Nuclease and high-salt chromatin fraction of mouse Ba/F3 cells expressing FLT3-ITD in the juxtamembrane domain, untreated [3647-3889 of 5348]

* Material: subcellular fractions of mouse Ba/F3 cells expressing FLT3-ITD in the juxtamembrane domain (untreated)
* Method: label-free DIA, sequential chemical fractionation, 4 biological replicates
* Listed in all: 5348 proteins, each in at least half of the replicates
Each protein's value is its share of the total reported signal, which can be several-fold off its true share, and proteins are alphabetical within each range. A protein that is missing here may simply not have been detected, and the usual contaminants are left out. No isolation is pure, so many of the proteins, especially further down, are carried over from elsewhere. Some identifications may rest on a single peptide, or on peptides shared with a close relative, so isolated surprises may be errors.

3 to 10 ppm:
* Abhd11 – sn-1-specific diacylglycerol lipase ABHD11
* Acot2 – Acyl-coenzyme A thioesterase 2, mitochondrial
* Acyp1 – Acylphosphatase-1
* Ahcyl1 – S-adenosylhomocysteine hydrolase-like protein 1
* Ahnak
* Alg11 – GDP-Man:Man(3)GlcNAc(2)-PP-Dol alpha-1,2-mannosyltransferase
* Ankhd1
* Anxa1 – Annexin A1
* Arhgap15 – Rho GTPase-activating protein 15
* Arhgap30 – Rho GTPase-activating protein 30
* Arhgef39 – Rho guanine nucleotide exchange factor 39
* Arl8b – ADP-ribosylation factor-like protein 8B
* Arrdc1 – Arrestin domain-containing protein 1
* Arsb – Arylsulfatase B
* Atf6b – Cyclic AMP-dependent transcription factor ATF-6 beta
* Atf7ip – Activating transcription factor 7-interacting protein 1
* Atn1 – Atrophin-1
* Atp6ap1 – V-type proton ATPase subunit S1
* Atp6v0c – V-type proton ATPase 16 kDa proteolipid subunit c
* Bfar – Bifunctional apoptosis regulator
* Bicral – BRD4-interacting chromatin-remodeling complex-associated protein-like
* C2cd2l – Phospholipid transfer protein C2CD2L
* Cblb – E3 ubiquitin-protein ligase CBL-B
* Ccdc93 – Coiled-coil domain-containing protein 93
* Ccnc – Cyclin-C
* Ccsmst1
* Cdca3 – Cell division cycle-associated protein 3
* Cdk8 – Cyclin-dependent kinase 8
* Cebpzos – Protein CEBPZOS
* Cep170 – Centrosomal protein of 170 kDa
* Cetn3 – Centrin-3
* Chchd7 – Coiled-coil-helix-coiled-coil-helix domain-containing protein 7
* Chmp1b1 – Charged multivesicular body protein 1B1
* Cnot11 – CCR4-NOT transcription complex subunit 11
* Cnot3 – CCR4-NOT transcription complex subunit 3
* Cntrl – Centriolin
* Commd9 – COMM domain-containing protein 9
* Cops3 – COP9 signalosome complex subunit 3
* Cops7a – COP9 signalosome complex subunit 7a
* Cops8 – COP9 signalosome complex subunit 8
* Cramp1 – Protein cramped-like
* Cwf19l2 – CWF19-like protein 2
* Dcaf1 – DDB1- and CUL4-associated factor 1
* Ddx19a – ATP-dependent RNA helicase DDX19A
* Dedd – Death effector domain-containing protein
* Dmac2 – Distal membrane-arm assembly complex protein 2
* Dnpep – Aspartyl aminopeptidase
* Dock5 – Dedicator of cytokinesis protein 5
* Dpf3 – Zinc finger protein DPF3
* Dpm3 – Dolichol-phosphate mannosyltransferase subunit 3
* Ect2 – Protein ECT2
* Eif4enif1 – Eukaryotic translation initiation factor 4E transporter
* Elmod2 – ELMO domain-containing protein 2
* Eml4 – Echinoderm microtubule-associated protein-like 4
* Etfdh – Electron transfer flavoprotein-ubiquinone oxidoreductase, mitochondrial
* Evi2b – Protein EVI2B
* Exoc6 – Exocyst complex component 6
* Fam98c
* Fastkd5 – FAST kinase domain-containing protein 5, mitochondrial
* Fibp – Acidic fibroblast growth factor intracellular-binding protein
* Flt3 – Receptor-type tyrosine-protein kinase FLT3
* G6pdx – Glucose-6-phosphate 1-dehydrogenase X
* Gaa – Lysosomal alpha-glucosidase
* Gapvd1 – GTPase-activating protein and VPS9 domain-containing protein 1
* Gcnt1 – Beta-1,3-galactosyl-O-glycosyl-glycoprotein beta-1,6-N-acetylglucosaminyltransferase
* Gfer – FAD-linked sulfhydryl oxidase ALR
* Gfod1 – Glucose-fructose oxidoreductase domain-containing protein 1
* Gid8 – Glucose-induced degradation protein 8 homolog
* Git2 – ARF GTPase-activating protein GIT2
* Gna13 – Guanine nucleotide-binding protein subunit alpha-13
* Gnptab – N-acetylglucosamine-1-phosphotransferase subunits alpha/beta
* Gpalpp1 – GPALPP motifs-containing protein 1
* Gtf2a2 – Transcription initiation factor IIA subunit 2
* Gtse1 – G2 and S phase-expressed protein 1
* H2afy2
* Haus7 – HAUS augmin-like complex subunit 7
* Helz – Probable helicase with zinc finger domain
* Helz2 – 3'-5' exoribonuclease HELZ2
* Homer1 – Homer protein homolog 1
* Iba57 – Iron-sulfur cluster assembly factor IBA57, mitochondrial
* Itch – E3 ubiquitin-protein ligase Itchy
* Itfg1 – T-cell immunomodulatory protein
* Jak3 – Tyrosine-protein kinase JAK3
* Kat14 – Cysteine-rich protein 2-binding protein
* Kcnab2 – Voltage-gated potassium channel subunit beta-2
* Kdsr – 3-ketodihydrosphingosine reductase
* Kif5b – Kinesin-1 heavy chain
* Knl1 – Outer kinetochore KNL1 complex subunit KNL1
* Kyat3 – Kynurenine--oxoglutarate transaminase 3
* Lcmt2 – tRNA wybutosine-synthesizing protein 4
* Lcp2 – Lymphocyte cytosolic protein 2
* Lipe – Hormone-sensitive lipase
* Lipt1 – Lipoyl amidotransferase LIPT1, mitochondrial
* Lrp12 – Low-density lipoprotein receptor-related protein 12
* Ltn1 – E3 ubiquitin-protein ligase listerin
* Map4k1 – Mitogen-activated protein kinase kinase kinase kinase 1
* Mapk15 – Mitogen-activated protein kinase 15
* Mat2b – Methionine adenosyltransferase 2 subunit beta
* Mbd4 – Methyl-CpG-binding domain protein 4
* Mettl17 – Ribosome assembly protein METTL17, mitochondrial
* Mical1 – [F-actin]-monooxygenase MICAL1
* Mier1 – Mesoderm induction early response protein 1
* Mios – GATOR2 complex protein MIOS
* Mipep – Mitochondrial intermediate peptidase
* Mms22l – Protein MMS22-like
* Mpst – 3-mercaptopyruvate sulfurtransferase
* Mpv17l2 – Mpv17-like protein 2
* Mtbp – Mdm2-binding protein
* Mtnd2
* Mycbp2 – E3 ubiquitin-protein ligase MYCBP2
* N4bp2l2 – NEDD4-binding protein 2-like 2
* Naa50 – N-alpha-acetyltransferase 50
* Nabp1 – SOSS complex subunit B2
* Nagpa – N-acetylglucosamine-1-phosphodiester alpha-N-acetylglucosaminidase
* Ndufb2 – NADH dehydrogenase [ubiquinone] 1 beta subcomplex subunit 2, mitochondrial
* Nf1 – Neurofibromin
* Nipsnap3b – Protein NipSnap homolog 3B
* Nme1 – Nucleoside diphosphate kinase A
* Nob1 – RNA-binding protein NOB1
* Notch2 – Neurogenic locus notch homolog protein 2
* Nrip1 – Nuclear receptor-interacting protein 1
* Nudt6 – Nucleoside diphosphate-linked moiety X motif 6
* Nuf2 – Kinetochore protein Nuf2
* Osbpl9 – Oxysterol-binding protein-related protein 9
* Pak2 – Serine/threonine-protein kinase PAK 2
* Palm – Paralemmin-1
* Papolg – Poly(A) polymerase gamma
* Parg – Poly(ADP-ribose) glycohydrolase
* Parp14 – Protein mono-ADP-ribosyltransferase PARP14
* Patl1 – Protein PAT1 homolog 1
* Pbxip1 – Pre-B-cell leukemia transcription factor-interacting protein 1
* Pcdhb8 – Protocadherin beta-8
* Pcgf5 – Polycomb group RING finger protein 5
* Pcif1 – mRNA (2'-O-methyladenosine-N(6)-)-methyltransferase
* Pcmt1 – Protein-L-isoaspartate(D-aspartate) O-methyltransferase
* Pdk4 – [Pyruvate dehydrogenase (acetyl-transferring)] kinase isozyme 4, mitochondrial
* Pet2
* Phax – Phosphorylated adapter RNA export protein
* Phf21a – PHD finger protein 21A
* Pias2 – E3 SUMO-protein ligase PIAS2
* Pik3cb – Phosphatidylinositol 4,5-bisphosphate 3-kinase catalytic subunit beta isoform
* Plekha5
* Ppp1r12c – Protein phosphatase 1 regulatory subunit 12C
* Ppp2cb – Serine/threonine-protein phosphatase 2A catalytic subunit beta isoform
* Ppp2r5d
* Ppp4c – Serine/threonine-protein phosphatase 4 catalytic subunit
* Prdm15 – PR domain zinc finger protein 15
* Prg2 – Bone marrow proteoglycan
* Proser1 – Proline and serine-rich protein 1
* Prps2 – Ribose-phosphate pyrophosphokinase 2
* Prpsap1 – Phosphoribosyl pyrophosphate synthase-associated protein 1
* Prx – Periaxin
* Psd4 – PH and SEC7 domain-containing protein 4
* Pstpip1 – Proline-serine-threonine phosphatase-interacting protein 1
* Ptcd1 – Pentatricopeptide repeat-containing protein 1, mitochondrial
* Ptprs – Receptor-type tyrosine-protein phosphatase S
* Ptrh1 – Probable peptidyl-tRNA hydrolase
* Pwwp2a – PWWP domain-containing protein 2A
* Qdpr – Dihydropteridine reductase
* Rab38 – Ras-related protein Rab-38
* Rad51 – DNA repair protein RAD51 homolog 1
* Ranbp9 – Ran-binding protein 9
* Rbfa – Putative ribosome-binding factor A, mitochondrial
* Rbm38 – RNA-binding protein 38
* Reps1 – RalBP1-associated Eps domain-containing protein 1
* Rere – Arginine-glutamic acid dipeptide repeats protein
* Rin3 – Ras and Rab interactor 3
* Rint1 – RAD50-interacting protein 1
* Rps6ka5 – Ribosomal protein S6 kinase alpha-5
* Rrm1 – Ribonucleoside-diphosphate reductase large subunit
* S100a11 – Protein S100-A11
* Samsn1 – SAM domain-containing protein SAMSN-1
* Sart3 – Spliceosome associated factor 3, U4/U6 recycling protein
* Sc5d – Lathosterol oxidase
* Selenok – Selenoprotein K
* Setdb1 – Histone-lysine N-methyltransferase SETDB1
* Setx – Probable helicase senataxin
* Skap2 – Src kinase-associated phosphoprotein 2
* Slc10a7 – Sodium/bile acid cotransporter 7
* Slc25a19 – Mitochondrial thiamine pyrophosphate carrier
* Slc33a1 – Acetyl-coenzyme A transporter 1
* Slf1 – SMC5-SMC6 complex localization factor protein 1
* Slfn9 – Schlafen family member 9
* Slk – STE20-like serine/threonine-protein kinase
* Smc1b – Structural maintenance of chromosomes protein 1B
* Snrnp48 – U11/U12 small nuclear ribonucleoprotein 48 kDa protein
* Snx8 – Sorting nexin-8
* Spc25 – Kinetochore protein Spc25
* Spryd4 – SPRY domain-containing protein 4
* Spta1 – Spectrin alpha chain, erythrocytic 1
* Sptbn2
* Srd5a3 – Polyprenal reductase
* Ssr2 – Translocon-associated protein subunit beta
* St3gal1 – CMP-N-acetylneuraminate-beta-galactosamide-alpha-2,3-sialyltransferase 1
* St7 – Suppressor of tumorigenicity 7 protein
* Surf2 – Surfeit locus protein 2
* Syk – Tyrosine-protein kinase SYK
* Taf1c – TATA box-binding protein-associated factor RNA polymerase I subunit C
* Taok2 – Serine/threonine-protein kinase TAO2
* Tarbp2 – RISC-loading complex subunit TARBP2
* Tbc1d5 – TBC1 domain family member 5
* Tceanc2 – Transcription elongation factor A N-terminal and central domain-containing protein 2
* Tent4b – Terminal nucleotidyltransferase 4B
* Tfcp2 – Alpha-globin transcription factor CP2
* Thap12 – 52 kDa repressor of the inhibitor of the protein kinase
* Tm9sf1 – Transmembrane 9 superfamily member 1
* Tmem131 – Transmembrane protein 131
* Tmem135 – Transmembrane protein 135
* Tmem143 – Transmembrane protein 143
* Tmem147 – BOS complex subunit TMEM147
* Tmem245 – Transmembrane protein 245
* Tmem69 – Transmembrane protein 69
* Tmem87a – Transmembrane protein 87A
* Tomm5 – Mitochondrial import receptor subunit TOM5 homolog
* Tprn – Taperin
* Trim35 – E3 ubiquitin-protein ligase TRIM35
* Trmu – Mitochondrial tRNA-specific 2-thiouridylase 1
* Trnt1 – CCA tRNA nucleotidyltransferase 1, mitochondrial
* Ttc37
* Ung – Uracil-DNA glycosylase
* Upf2 – Regulator of nonsense transcripts 2
* Utp14b – U3 small nucleolar RNA-associated protein 14 homolog B
* Uxt – Protein UXT
* Vipas39 – Spermatogenesis-defective protein 39 homolog
* Vps18 – Vacuolar protein sorting-associated protein 18 homolog
* Vps33a – Vacuolar protein sorting-associated protein 33A
* Vwa8 – von Willebrand factor A domain-containing protein 8
* Washc5 – WASH complex subunit 5
* Wdr11 – WD repeat-containing protein 11
* Wdr77 – Methylosome protein WDR77
* Wrn – Bifunctional 3'-5' exonuclease/ATP-dependent helicase WRN
* Ybey – Endoribonuclease YbeY
* Ywhaq – 14-3-3 protein theta
* Zbtb1 – Zinc finger and BTB domain-containing protein 1
* Zbtb2
* Zdhhc17 – Palmitoyltransferase ZDHHC17
* Zfp407
* Zkscan1 – Zinc finger protein with KRAB and SCAN domains 1
* Zmat3 – Zinc finger matrin-type protein 3
* Znf318 – Zinc finger protein 318
* Znf787 – Zinc finger protein 787
* Zranb3 – DNA annealing helicase and endonuclease ZRANB3
* Zwint – Outer kinetochore KNL1 complex subunit ZWINT